Title: hemL (Glutamate-1-semialdehyde 2,1-aminomutase), Proteus mirabilis [B4EUE1]

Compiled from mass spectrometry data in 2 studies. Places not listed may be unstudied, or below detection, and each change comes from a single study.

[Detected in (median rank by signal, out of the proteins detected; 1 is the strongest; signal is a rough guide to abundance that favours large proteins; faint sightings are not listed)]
cultured cells [rank 380 of 1700 (1 study)]
biofilm (Proteus mirabilis with Escherichia coli with Enterococcus faecalis) [rank 1100 of 5700 (1 study)]
biofilm (Proteus mirabilis with Escherichia coli) [rank 1100 of 5300 (1 study)]
biofilm (Proteus mirabilis with Enterococcus faecalis) [rank 1200 of 5000 (1 study)]